Proteome of wild-type Pseudomonas syringae pv. tomato DC3000 grown in KB medium [1-400 of 2805]

Wild-type cells of the tomato pathogen Pseudomonas syringae pv. tomato DC3000 were grown in King's B (KB) medium to late exponential phase and lysed whole for label-free proteomics. They served as the reference for a strain lacking the flagellar master regulator FleQ.

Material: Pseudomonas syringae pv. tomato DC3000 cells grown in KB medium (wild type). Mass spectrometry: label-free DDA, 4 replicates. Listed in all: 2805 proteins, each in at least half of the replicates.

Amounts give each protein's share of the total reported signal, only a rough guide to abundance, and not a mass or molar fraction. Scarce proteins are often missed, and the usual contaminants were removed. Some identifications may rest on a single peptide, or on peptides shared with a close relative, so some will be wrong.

tuf (Elongation factor Tu) [Q889X3]: 19000 ppm; glyA2 (Serine hydroxymethyltransferase 2) [Q87WC1]: 15000 ppm; atpA (ATP synthase subunit alpha) [Q87TT2]: 13000 ppm; PSPTO_3971: 12000 ppm; rplI (Large ribosomal subunit protein bL9) [Q87VK6]: 11000 ppm; groEL (Chaperonin GroEL) [Q87X14]: 8700 ppm; PSPTO_2200: 8300 ppm; PSPTO_3356 (Isocitrate dehydrogenase [NADP]): 8100 ppm; PSPTO_2203: 8000 ppm; rplE (Large ribosomal subunit protein uL5) [Q889V9]: 7500 ppm; PSPTO_3553: 7300 ppm; rplV (Large ribosomal subunit protein uL22) [Q889W6]: 6700 ppm; PSPTO_4315 (Transcriptional regulator, putative): 6600 ppm; groES (Co-chaperonin GroES) [Q87X13]: 6500 ppm; rplN (Large ribosomal subunit protein uL14) [Q889W1]: 6500 ppm; tig (Trigger factor) [Q87YR5]: 6400 ppm; PSPTO_5071 (UPF0312 protein PSPTO_5071) [Q87V70]: 6200 ppm; rpsJ (Small ribosomal subunit protein uS10) [Q889X2]: 6100 ppm; leuB (3-isopropylmalate dehydrogenase) [Q884C0]: 6000 ppm; PSPTO_2170 (Heat shock protein, Hsp20 family): 6000 ppm; PSPTO_5005: 5900 ppm; rplB (Large ribosomal subunit protein uL2) [Q889W8]: 5800 ppm; rpsG (Small ribosomal subunit protein uS7) [Q889X5]: 5800 ppm; acpP (Acyl carrier protein) [P80923]: 5800 ppm; PSPTO_2176: 5700 ppm; fusA (Elongation factor G) [Q889X4]: 5300 ppm; rpoA (DNA-directed RNA polymerase subunit alpha) [Q889U6]: 5300 ppm; rplA (Large ribosomal subunit protein uL1) [Q889Y1]: 5100 ppm; PSPTO_3723: 5000 ppm.
PSPTO_1274 (Cold shock domain family protein): 4900 ppm; tsf (Elongation factor Ts) [Q886P2]: 4800 ppm; ndk (Nucleoside diphosphate kinase) [Q886Z4]: 4800 ppm; dnaK (Chaperone protein DnaK) [Q87WP0]: 4800 ppm; PSPTO_5433 (Type VI secretion system contractile sheath small subunit): 4800 ppm; PSPTO_3108: 4800 ppm; PSPTO_3860: 4800 ppm; rpsB (Small ribosomal subunit protein uS2) [Q886P3]: 4700 ppm; htpG (Chaperone protein HtpG) [Q883Y9]: 4600 ppm; rpsU (Small ribosomal subunit protein bS21) [Q88A58]: 4500 ppm; rplL (Large ribosomal subunit protein bL12) [Q889X9]: 4500 ppm; rpsD (Small ribosomal subunit protein uS4) [Q889U7]: 4500 ppm; rpsC (Small ribosomal subunit protein uS3) [Q889W5]: 4300 ppm; PSPTO_5432 (Type VI secretion system contractile sheath large subunit): 4300 ppm; glpK (Glycerol kinase) [Q87XL0]: 4300 ppm; rplD (Large ribosomal subunit protein uL4) [Q889X0]: 4300 ppm; rplM (Large ribosomal subunit protein uL13) [Q87WW7]: 4300 ppm; PSPTO_2299: 4300 ppm; PSPTO_1287: 4300 ppm; leuC (3-isopropylmalate dehydratase large subunit) [Q884C2]: 4200 ppm; rpsF (Small ribosomal subunit protein bS6) [Q87VK3]: 4000 ppm; rpmE (Large ribosomal subunit protein bL31) [Q87V05]: 3900 ppm; adk (Adenylate kinase) [Q886R8]: 3900 ppm; rplO (Large ribosomal subunit protein uL15) [Q889V2]: 3900 ppm; PSPTO_3757 (Uncharacterized protein): 3600 ppm; rpsM (Small ribosomal subunit protein uS13) [Q889U9]: 3500 ppm; PSPTO_4337: 3400 ppm; PSPTO_2376 (Cold shock domain family protein): 3400 ppm; PSPTO_3721: 3400 ppm.
PSPTO_1296: 3300 ppm; PSPTO_3841: 3300 ppm; rpoB (DNA-directed RNA polymerase subunit beta) [Q889X8]: 3300 ppm; PSPTO_4484 (BON domain-containing protein): 3300 ppm; secB (Protein-export protein SecB) [Q87UH3]: 3300 ppm; atpD (ATP synthase subunit beta) [Q87TT4]: 3200 ppm; rpsO (Small ribosomal subunit protein uS15) [Q87WQ7]: 3200 ppm; PSPTO_1750: 3200 ppm; clpX (ATP-dependent Clp protease ATP-binding subunit ClpX) [Q87YR7]: 3100 ppm; rpsN (Small ribosomal subunit protein uS14) [Q889V8]: 3100 ppm; rpoC (DNA-directed RNA polymerase subunit beta') [Q889X7]: 3100 ppm; PSPTO_3832: 3100 ppm; PSPTO_3983 (Dps family protein): 3000 ppm; rpsS (Small ribosomal subunit protein uS19) [Q889W7]: 3000 ppm; sucC (Succinate--CoA ligase [ADP-forming] subunit beta) [Q883Z4]: 2900 ppm; PSPTO_5259 (Sco1/SenC family protein): 2900 ppm; rpsI (Small ribosomal subunit protein uS9) [Q87WW8]: 2900 ppm; eno1 (Enolase 1) [Q886M3]: 2800 ppm; rpsT (Small ribosomal subunit protein bS20) [Q889E8]: 2800 ppm; PSPTO_0162 (3-oxoadipate enol-lactone hydrolase family protein): 2800 ppm; PSPTO_2186: 2700 ppm; PSPTO_2199: 2700 ppm; leuA (2-isopropylmalate synthase) [Q886Y1]: 2700 ppm; atpF (ATP synthase subunit b) [Q87TT0]: 2600 ppm; PSPTO_2272: 2600 ppm; PSPTO_0438 (DUF2868 domain-containing protein): 2600 ppm, found in 3 of 4; efp (Elongation factor P) [Q885R6]: 2600 ppm; PSPTO_2201: 2500 ppm; PSPTO_1266 (DNA-binding protein HU family): 2500 ppm.
PSPTO_4861: 2500 ppm; rplF (Large ribosomal subunit protein uL6) [Q889V6]: 2500 ppm; PSPTO_5318 (Outer membrane porin, OprD family): 2400 ppm; grpE (Protein GrpE) [Q87WN9]: 2400 ppm; PSPTO_2701 (Fructokinase): 2400 ppm; PSPTO_4339 (Fumarate hydratase class I): 2300 ppm; PSPTO_1255 (Amino acid ABC transporter, periplasmic amino acid-binding protein): 2200 ppm; PSPTO_1332: 2200 ppm; PSPTO_1949: 2200 ppm; carB (Carbamoyl phosphate synthase large chain) [Q87WP4]: 2200 ppm; PSPTO_2185: 2100 ppm; PSPTO_2288: 2100 ppm; gcvP (Glycine dehydrogenase (decarboxylating)) [Q887L5]: 2100 ppm; PSPTO_0940: 2100 ppm; PSPTO_0614: 2000 ppm; infC (Translation initiation factor IF-3) [P0A132]: 2000 ppm; PSPTO_4170: 2000 ppm; PSPTO_1302: 2000 ppm; PSPTO_5134 (NADP-dependent malic enzyme): 2000 ppm; PSPTO_3744: 2000 ppm; pckA (Phosphoenolpyruvate carboxykinase (ATP)) [Q88AZ4]: 2000 ppm; rplT (Large ribosomal subunit protein bL20) [P0A159]: 1900 ppm; rplU (Large ribosomal subunit protein bL21) [Q889F3]: 1900 ppm; PSPTO_2703: 1900 ppm; fabA (3-hydroxydecanoyl-[acyl-carrier-protein] dehydratase) [Q883Y6]: 1900 ppm; rpsL (Small ribosomal subunit protein uS12) [Q889X6]: 1900 ppm; PSPTO_2197: 1900 ppm; rpsP (Small ribosomal subunit protein bS16) [Q886V2]: 1900 ppm; rpmJ (Large ribosomal subunit protein bL36) [P61114]: 1900 ppm.
PSPTO_0072 (Endoribonuclease L-PSP, putative): 1800 ppm; PSPTO_4472: 1800 ppm; tgt (Queuine tRNA-ribosyltransferase) [Q887B0]: 1800 ppm; PSPTO_4431 (Z-ring associated protein G): 1800 ppm; PSPTO_3323 (2,5-dioxovalerate dehydrogenase): 1800 ppm; rplJ (Large ribosomal subunit protein uL10) [Q889Y0]: 1700 ppm; rplX (Large ribosomal subunit protein uL24) [Q889W0]: 1700 ppm; accD (Acetyl-coenzyme A carboxylase carboxyl transferase subunit beta) [Q87YI2]: 1700 ppm; PSPTO_3752: 1700 ppm; dapB (4-hydroxy-tetrahydrodipicolinate reductase) [Q87WP2]: 1700 ppm; pepA (Probable cytosol aminopeptidase) [Q887M0]: 1700 ppm; PSPTO_5006: 1700 ppm; purT (Formate-dependent phosphoribosylglycinamide formyltransferase) [Q886V7]: 1700 ppm; PSPTO_1506 (OmpA family protein): 1600 ppm; PSPTO_2102: 1600 ppm; PSPTO_1826 (Arginine/ornithine ABC transporter, periplasmic arginine/ornithine-binding protein): 1600 ppm; PSPTO_3035: 1600 ppm; PSPTO_1449: 1600 ppm; PSPTO_3987: 1600 ppm; PSPTO_0728 (Aldehyde dehydrogenase family protein): 1600 ppm; PSPTO_4366 (Iron-regulated protein A, putative): 1500 ppm; PSPTO_0217: 1500 ppm; rplR (Large ribosomal subunit protein uL18) [Q889V5]: 1500 ppm; PSPTO_5294: 1500 ppm; rplQ (Large ribosomal subunit protein bL17) [Q889U5]: 1500 ppm; PSPTO_2752: 1500 ppm; aspS (Aspartate--tRNA(Asp/Asn) ligase) [Q87Y31]: 1500 ppm; rpsE (Small ribosomal subunit protein uS5) [Q889V4]: 1500 ppm; PSPTO_2198: 1500 ppm.
atpC (ATP synthase epsilon chain) [Q87TT5]: 1500 ppm; PSPTO_0944: 1400 ppm; PSPTO_1671: 1400 ppm; PSPTO_1720 (Outer membrane protein): 1400 ppm; trpC (Indole-3-glycerol phosphate synthase) [Q88A03]: 1400 ppm; hslU (ATP-dependent protease ATPase subunit HslU) [Q87V00]: 1400 ppm; frr (Ribosome-recycling factor) [Q886P0]: 1400 ppm; ppa1 (Inorganic pyrophosphatase 1) [Q889M7]: 1400 ppm; PSPTO_0301: 1400 ppm; phhB (Pterin-4-alpha-carbinolamine dehydratase) [Q885L1]: 1400 ppm; cbpA (Curved DNA-binding protein) [Q87VN8]: 1400 ppm; PSPTO_0220 (Transcriptional regulator SutA RNAP-binding domain-containing protein): 1400 ppm; rpmC (Large ribosomal subunit protein uL29) [Q889W3]: 1400 ppm; rplK (Large ribosomal subunit protein uL11) [Q889Y2]: 1300 ppm; PSPTO_0945: 1300 ppm; atpH (ATP synthase subunit delta) [Q87TT1]: 1300 ppm; acsA (Acetyl-coenzyme A synthetase) [Q885K7]: 1300 ppm; PSPTO_4363: 1300 ppm; PSPTO_1138 (Lipoprotein, putative): 1300 ppm; rplC (Large ribosomal subunit protein uL3) [Q889X1]: 1300 ppm; PSPTO_0351 (Oxidoreductase, aldo/keto reductase family): 1300 ppm; PSPTO_B0010 (Major facilitator family transporter): 1300 ppm; gatC (Aspartyl/glutamyl-tRNA(Asn/Gln) amidotransferase subunit C) [Q87WS0]: 1300 ppm; PSPTO_0537: 1300 ppm; PSPTO_3103 (Transcriptional regulator, putative): 1300 ppm; PSPTO_4914 (Oxidoreductase, short chain dehydrogenase/reductase family): 1300 ppm; PSPTO_4221 (Probable periplasmic serine endoprotease DegP-like): 1200 ppm; PSPTO_3952 (Lipoprotein, putative): 1200 ppm; clpB (Chaperone protein ClpB) [Q889C2]: 1200 ppm.
atpG (ATP synthase gamma chain) [Q87TT3]: 1200 ppm; tal (Transaldolase) [Q884H4]: 1200 ppm; fadB (Fatty acid oxidation complex subunit alpha) [Q87ZB2]: 1200 ppm; PSPTO_1745: 1200 ppm; infB (Translation initiation factor IF-2) [Q87WQ5]: 1200 ppm; PSPTO_4403: 1200 ppm; PSPTO_2108 (PilZ domain-containing protein): 1200 ppm; PSPTO_5242: 1200 ppm; PSPTO_0359: 1200 ppm; nfuA (Fe/S biogenesis protein NfuA) [Q881Z4]: 1200 ppm; dsbA (Thiol:disulfide interchange protein DsbA) [O52376]: 1200 ppm; PSPTO_3602 (Rhs family protein): 1200 ppm; PSPTO_1558: 1200 ppm; PSPTO_4491: 1200 ppm; tolB (Tol-Pal system protein TolB) [Q87Y40]: 1200 ppm; PSPTO_0203 (cysteine synthase): 1200 ppm; PSPTO_3890 (Peptidyl-prolyl cis-trans isomerase): 1200 ppm; katG (Catalase-peroxidase) [Q87WL6]: 1200 ppm; PSPTO_1843 (Aspartokinase): 1200 ppm; PSPTO_3955 (thioredoxin-dependent peroxiredoxin): 1200 ppm; hisA (1-(5-phosphoribosyl)-5-[(5-phosphoribosylamino)methylideneamino] imidazole-4-carboxamide isomerase) [Q87UG3]: 1100 ppm; algC (Phosphomannomutase/phosphoglucomutase) [Q88BD4]: 1100 ppm; PSPTO_3353: 1100 ppm; PSPTO_0679 (Outer membrane protein OmpW): 1100 ppm; PSPTO_0976 (Uncharacterized protein): 1100 ppm; PSPTO_3786 (PspA/IM30 family protein): 1100 ppm; valS (Valine--tRNA ligase) [Q887M3]: 1100 ppm; ahcY (Adenosylhomocysteinase) [Q87V73]: 1100 ppm; capB (Cold shock protein CapB) [P0A105]: 1100 ppm.
rplW (Large ribosomal subunit protein uL23) [Q889W9]: 1100 ppm; rpsR (Small ribosomal subunit protein bS18) [Q87VK4]: 1100 ppm; rdgC (Recombination-associated protein RdgC) [Q87YA4]: 1100 ppm; PSPTO_2853 (TonB-dependent receptor, putative): 1100 ppm; PSPTO_4602: 1100 ppm; PSPTO_1414: 1000 ppm; PSPTO_4939: 1000 ppm; mqo (Probable malate:quinone oxidoreductase) [Q887Z4]: 1000 ppm; nuoB (NADH-quinone oxidoreductase subunit B) [Q87ZQ8]: 1000 ppm; murA (UDP-N-acetylglucosamine 1-carboxyvinyltransferase) [Q87WV2]: 1000 ppm; PSPTO_3645 (Nucleoid-associated protein PSPTO_3645) [Q87YZ4]: 1000 ppm; purL (Phosphoribosylformylglycinamidine synthase) [Q886W6]: 990 ppm; rpmH (Large ribosomal subunit protein bL34) [Q87TR8]: 980 ppm; tyrS (Tyrosine--tRNA ligase) [Q889Y8]: 970 ppm; PSPTO_2292: 970 ppm; argG (Argininosuccinate synthase) [Q87XM3]: 970 ppm; nuoG (NADH-quinone oxidoreductase subunit G) [Q87ZQ4]: 960 ppm; metE (5-methyltetrahydropteroyltriglutamate--homocysteine methyltransferase) [Q87XJ9]: 950 ppm; trpB (Tryptophan synthase beta chain) [Q88B61]: 950 ppm; purA (Adenylosuccinate synthetase) [Q87VJ9]: 950 ppm; PSPTO_3113: 950 ppm; PSPTO_5483: 950 ppm; PSPTO_3155 (Pyruvate ferredoxin/flavodoxin oxidoreductase family protein): 950 ppm; PSPTO_5461 (glutaryl-CoA dehydrogenase (ETF)): 940 ppm; glyS (Glycine--tRNA ligase beta subunit) [Q88B35]: 930 ppm; PSPTO_5147 (Polyhydroxyalkanoate granule-associated protein PhaF): 920 ppm; PSPTO_1275: 910 ppm; PSPTO_1254: 910 ppm; PSPTO_2600: 900 ppm.
rpsK (Small ribosomal subunit protein uS11) [Q889U8]: 900 ppm; ssb (Single-stranded DNA-binding protein) [Q889U1]: 890 ppm; rpmA (Large ribosomal subunit protein bL27) [Q889F2]: 890 ppm; argB (Acetylglutamate kinase) [Q88BD5]: 890 ppm; clpP (ATP-dependent Clp protease proteolytic subunit) [Q87YR6]: 890 ppm; PSPTO_4285: 880 ppm; rplP (Large ribosomal subunit protein uL16) [Q889W4]: 870 ppm; PSPTO_0117 (Methyl-accepting chemotaxis protein): 860 ppm; PSPTO_1543 (Outer membrane protein OmpH, putative): 860 ppm; PSPTO_4451: 860 ppm; PSPTO_2207 (Lipoprotein, putative): 850 ppm; argD1 (Acetylornithine aminotransferase 1) [Q885K0]: 850 ppm; PSPTO_0385: 850 ppm; PSPTO_2742: 850 ppm; opgH (Glucans biosynthesis glucosyltransferase H) [Q87UY1]: 850 ppm; PSPTO_4883 (Membrane protein, putative): 850 ppm; gshB (Glutathione synthetase) [Q87VA4]: 850 ppm; PSPTO_2609 (Copper chaperone PCu(A)C): 840 ppm; PSPTO_2544 (Type VI secretion system contractile sheath large subunit): 840 ppm; PSPTO_3984 (Cold shock domain family protein): 830 ppm; hisC (Histidinol-phosphate aminotransferase) [Q87WV6]: 820 ppm; PSPTO_1300: 820 ppm; PSPTO_3150 (Cobalamin synthesis protein/P47K family protein): 820 ppm; PSPTO_1596 (UPF0337 protein PSPTO_1596) [Q886I3]: 820 ppm; rimP (Ribosome maturation factor RimP) [Q87WQ3]: 810 ppm; PSPTO_3706: 810 ppm; hisD (Histidinol dehydrogenase) [Q87WV5]: 810 ppm; PSPTO_4392 (Small-conductance mechanosensitive channel): 810 ppm; rplS (Large ribosomal subunit protein bL19) [Q886U9]: 810 ppm.
ihfA (Integration host factor subunit alpha) [Q883H6]: 800 ppm; PSPTO_1301: 800 ppm; rpsH (Small ribosomal subunit protein uS8) [Q889V7]: 790 ppm; PSPTO_1732 (DUF2059 domain-containing protein): 790 ppm; pgi (Glucose-6-phosphate isomerase) [Q888Q7]: 790 ppm; rpmB (Large ribosomal subunit protein bL28) [Q88BC8]: 780 ppm; algB (Alginate biosynthesis transcriptional regulatory protein AlgB) [Q88AQ2]: 780 ppm; maeA (NAD-dependent malic enzyme) [Q87Y79]: 780 ppm; PSPTO_1624 (Cation/acetate symporter ActP): 780 ppm; pqqB (Coenzyme PQQ synthesis protein B) [Q88A81]: 770 ppm; ileS (Isoleucine--tRNA ligase) [Q889E4]: 770 ppm; PSPTO_4303 (Efflux transporter, RND family, MFP subunit): 760 ppm; serC (Phosphoserine aminotransferase) [Q885T5]: 760 ppm; ribH1 (6,7-dimethyl-8-ribityllumazine synthase 1) [Q889Q6]: 760 ppm; PSPTO_2707 (Mannitol ABC transporter, periplasmic mannitol-binding protein): 760 ppm; PSPTO_3195 (histidine kinase): 750 ppm; PSPTO_3788: 750 ppm; PSPTO_0390: 740 ppm; PSPTO_2702: 740 ppm; PSPTO_4108 (High-affinity branched-chain amino acid ABC transporter, periplasmic amino acid-binding protein): 740 ppm; pgk (Phosphoglycerate kinase) [Q88AK3]: 730 ppm; accA (Acetyl-coenzyme A carboxylase carboxyl transferase subunit alpha) [Q886M7]: 730 ppm; PSPTO_3873: 720 ppm; PSPTO_1356 (Isochorismatase family protein): 720 ppm; PSPTO_4572 (ornithine decarboxylase): 720 ppm; PSPTO_4171 (Amino acid ABC transporter, periplasmic amino acid-binding protein): 720 ppm; PSPTO_2137 (MbtH-like protein): 720 ppm; PSPTO_1978: 710 ppm; PSPTO_5453 (Oxidoreductase, aldo/keto reductase family): 710 ppm.
PSPTO_4404: 710 ppm; PSPTO_4161 (Glutaredoxin): 710 ppm; PSPTO_1072 (Aminotransferase, DegT/DnrJ/EryC1/StrS family): 700 ppm; lpxC (UDP-3-O-acyl-N-acetylglucosamine deacetylase) [Q87WZ1]: 700 ppm; argH (Argininosuccinate lyase) [Q88B94]: 690 ppm; leuS (Leucine--tRNA ligase) [Q87VX3]: 690 ppm; proB (Glutamate 5-kinase) [Q889F0]: 690 ppm; PSPTO_0517 (Hydrolase, carbon-nitrogen family): 690 ppm; PSPTO_4196: 680 ppm; PSPTO_2850 (Copper chaperone PCu(A)C): 680 ppm; PSPTO_2851 (SCO1/SenC family protein): 680 ppm; PSPTO_5286 (Histidinol-phosphatase): 680 ppm; PSPTO_1847 (Transcriptional repressor, putative): 680 ppm; ribH2 (6,7-dimethyl-8-ribityllumazine synthase 2) [Q885J3]: 680 ppm; PSPTO_2648 (Phage-related protein): 670 ppm; opgG (Glucans biosynthesis protein G) [Q87UY0]: 670 ppm; PSPTO_4795: 670 ppm; PSPTO_2350 (Lipoprotein, putative): 670 ppm; PSPTO_4581 (Peptidyl-prolyl cis-trans isomerase): 670 ppm; gcvH2 (Glycine cleavage system H protein 2) [Q88AR9]: 670 ppm; greA (Transcription elongation factor GreA) [Q87WP5]: 670 ppm; PSPTO_1415: 660 ppm; alaS (Alanine--tRNA ligase) [Q885J0]: 660 ppm; minE (Cell division topological specificity factor) [Q87YC6]: 660 ppm; PSPTO_4955: 660 ppm; trpA (Tryptophan synthase alpha chain) [Q88B60]: 660 ppm; PSPTO_1205 (Ribosomal subunit interface protein, putative): 660 ppm; rpsQ (Small ribosomal subunit protein uS17) [Q889W2]: 650 ppm; gpmI (2,3-bisphosphoglycerate-independent phosphoglycerate mutase) [P52832]: 650 ppm.
PSPTO_1326: 640 ppm; PSPTO_0547 (PrkA AAA domain-containing protein): 640 ppm; PSPTO_1343 (Dipeptidase, putative): 640 ppm; PSPTO_2287: 640 ppm; iscS (Cysteine desulfurase IscS) [Q887A1]: 640 ppm; PSPTO_2725 (SCP-2 sterol transfer family protein): 640 ppm; PSPTO_3953: 630 ppm; PSPTO_0091 ((S)-ureidoglycine aminohydrolase cupin domain-containing protein): 630 ppm; PSPTO_5226 (Cell division protein ZapA): 630 ppm; PSPTO_2739 (Isovaleryl-CoA dehydrogenase, mitochondrial): 630 ppm; PSPTO_5339: 630 ppm; ilvD (Dihydroxy-acid dehydratase) [Q87V83]: 630 ppm; leuD (3-isopropylmalate dehydratase small subunit) [Q884C1]: 620 ppm; atpE (ATP synthase subunit c) [Q87TS9]: 620 ppm; PSPTO_4497: 620 ppm; PSPTO_0703 (Glutathione S-transferase family protein): 620 ppm; PSPTO_5510: 620 ppm; PSPTO_2602 (Yersiniabactin non-ribosomal peptide synthetase): 620 ppm; PSPTO_1171 (Peptidyl-prolyl cis-trans isomerase): 620 ppm; PSPTO_0894 (Lipoprotein, putative): 620 ppm; PSPTO_1059 (Methyl-accepting chemotaxis protein): 620 ppm; hmgA (Homogentisate 1,2-dioxygenase) [Q87Z79]: 610 ppm; PSPTO_1340 (carbonic anhydrase): 610 ppm; PSPTO_2769 (Lipoprotein, putative): 610 ppm; PSPTO_1288: 610 ppm; PSPTO_1419: 610 ppm; PSPTO_4094 (3-oxoacyl-(Acyl-carrier-protein) synthase III, putative): 600 ppm; carA (Carbamoyl phosphate synthase small chain) [Q87WP3]: 600 ppm; PSPTO_5307 (Putrescine ABC transporter, periplasmic putrescine-binding protein): 600 ppm.
pth (Peptidyl-tRNA hydrolase) [Q888C8]: 600 ppm, found in 3 of 4; PSPTO_0152: 600 ppm; nuoI (NADH-quinone oxidoreductase subunit I) [Q87ZQ2]: 600 ppm; PSPTO_3360: 600 ppm; recA (Protein RecA) [Q87XY7]: 590 ppm; pyrC (Dihydroorotase) [Q87XM1]: 590 ppm; PSPTO_2156 (Renal dipeptidase family protein): 590 ppm; PSPTO_2210: 590 ppm; PSPTO_0917: 590 ppm; PSPTO_1988: 590 ppm; PSPTO_5180 (Cystine ABC transporter, periplasmic cystine binding protein): 580 ppm; pdxY (Pyridoxal kinase PdxY) [Q87TZ6]: 580 ppm, found in 3 of 4; PSPTO_1982: 580 ppm; PSPTO_3368: 580 ppm; PSPTO_4558 (Dipeptide ABC transporter, periplasmic dipeptide-binding protein, putative): 580 ppm; PSPTO_3705 (3-hydroxyisobutyryl-CoA hydrolase): 570 ppm; serS (Serine--tRNA ligase) [Q87ZS9]: 570 ppm; PSPTO_3115 (Lipoprotein): 570 ppm; PSPTO_0948: 560 ppm; PSPTO_4508: 550 ppm; PSPTO_1747: 550 ppm; PSPTO_4960: 550 ppm; PSPTO_4919 (High affinity branched-chain amino acid ABC transporter, periplasmic amino acid-binding protein): 550 ppm; PSPTO_1292 (Glucose ABC transporter, periplasmic glucose-binding protein, putative): 550 ppm; PSPTO_1698 (DUF3108 domain-containing protein): 540 ppm; PSPTO_0361: 540 ppm; PSPTO_1542: 540 ppm; PSPTO_4314: 540 ppm; PSPTO_3917 (DUF2892 domain-containing protein): 540 ppm.
PSPTO_1948 (3-oxoacyl-(Acyl-carrier-protein) synthase III, putative): 540 ppm; PSPTO_4090: 530 ppm; pnp (Polyribonucleotide nucleotidyltransferase) [Q87WQ8]: 530 ppm; PSPTO_0646: 530 ppm; PSPTO_2732: 530 ppm; PSPTO_1433 (HTH cro/C1-type domain-containing protein): 530 ppm; PSPTO_4755 (MvaT DNA-binding domain-containing protein): 530 ppm; PSPTO_0826: 530 ppm; PSPTO_2274 (N-acetyltransferase domain-containing protein): 520 ppm; PSPTO_1149 (DUF1302 domain-containing protein): 520 ppm; PSPTO_2491 (Protein tas): 520 ppm; PSPTO_4529 (Uncharacterized protein): 520 ppm; PSPTO_0854 (Uncharacterized protein): 520 ppm; PSPTO_5070: 510 ppm; PSPTO_3724: 510 ppm; proS (Proline--tRNA ligase) [Q87Y24]: 510 ppm; glmM (Phosphoglucosamine mutase) [Q87WQ0]: 500 ppm; PSPTO_1783 (AAA+ ATPase domain-containing protein): 500 ppm; metK (S-adenosylmethionine synthase) [Q88AK7]: 500 ppm; PSPTO_2367: 500 ppm; lysS (Lysine--tRNA ligase) [Q886S6]: 500 ppm; PSPTO_0969: 500 ppm; PSPTO_1909 (Pyrimidine/purine nucleotide 5'-monophosphate nucleosidase): 490 ppm.

Elongation factor Tu, ribosomal proteins, the GroEL/GroES and DnaK chaperones and ATP synthase alpha are near the top, as expected for growing cells. Both sheath subunits of the type VI secretion system are among the abundant proteins.